TG 18:1_22:6_22:6

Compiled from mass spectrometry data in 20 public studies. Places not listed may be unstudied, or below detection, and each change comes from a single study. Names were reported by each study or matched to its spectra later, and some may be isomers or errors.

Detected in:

* liver (Mus musculus); 5 studies
* ear skin (Mus musculus); 2 studies
* blood serum (Mus musculus); 2 studies
* basal ganglia (Mus musculus); 2 studies
* cerebellum (Mus musculus); 2 studies
* cerebral cortex (Mus musculus); 2 studies
* hippocampus (Mus musculus); 2 studies
* hypothalamus (Mus musculus); 2 studies
* medulla (Mus musculus); 2 studies
* midbrain (Mus musculus); 2 studies
* olfactory bulb (Mus musculus); 2 studies
* pons (Mus musculus); 2 studies
* thalamus (Mus musculus); 2 studies
* heart (Mus musculus); 2 studies
* skeletal muscle (Danio rerio); 1 study
* whole body (Haemonchus contortus); 1 study
* A375 cells (Homo sapiens); 1 study
* MIA PaCa-2 cells (Homo sapiens); 1 study
* kidney (Mus musculus); 1 study
* small intestine (Mus musculus); 1 study
* testis (Mus musculus); 1 study
* adipose tissue (Mus musculus); 1 study
* blood plasma (Mus musculus); 1 study
* liver tumor (Mus musculus); 1 study
* brain (Mus musculus); 1 study
* blood plasma (Rattus norvegicus); 1 study

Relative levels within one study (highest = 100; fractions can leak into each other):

* Mus musculus: cerebellum 100, midbrain 62, pons 62, olfactory bulb 58, down to hippocampus 18

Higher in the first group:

* human Huh7 hepatocellular carcinoma cells; romidepsin vs untreated: 2.2× (n=4)
* human Huh7 hepatocellular carcinoma cells; cabozantinib vs untreated: 4× (n=4)
* human Huh7 hepatocellular carcinoma cells; romidepsin plus cabozantinib vs untreated: 8.3× (n=4)
* liver of female fetuses of C57BL/6JRj mice at gestation day 17; maternal LPS (12 h) vs vehicle: 2.1× (n=8)
* liver of female fat-1 transgenic mice fed a high-fat diet; ethanol binge (5 g/kg, 9 h) vs saline, fat-1 mice on a high-fat diet: 2.1× (n=7)

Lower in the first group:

* plasma of wild male Mozambique tilapia; pansteatitis-affected vs healthy, in males: 2× (n=13)
* blood plasma of rats fed a low-fat control diet; after meal vs before meal, control low-fat diet: 2.1× (n=10)
* blood plasma of rats fed a high-fat diet; after meal vs before meal, high-fat diet: 2.8× (n=10)
* serum of adult male C57BL/6 mice; deoxycholic acid in drinking water vs plain water, both on chow diet: 3.3× (n=11)
* ear skin of 8-10 week old male C57BL/6J mice; Fads2 knockout vs wild type: 2.6× (n=3)
* ear skin of mice at 10 weeks of age; Spade vs wild type at 10 weeks: 3.8× (n=3)
* liver of 8-10 week old male C57BL/6J mice; Fads2 knockout vs wild type: 7.1× (n=3)

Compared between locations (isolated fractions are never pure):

* brain regions of 92-week-old wild-type C57BL/6N mice; cerebellum vs cerebral cortex: 3.5× higher (n=16)
* brain regions of 92-week-old wild-type C57BL/6N mice; olfactory bulb vs cerebral cortex: 2.6× higher (n=15)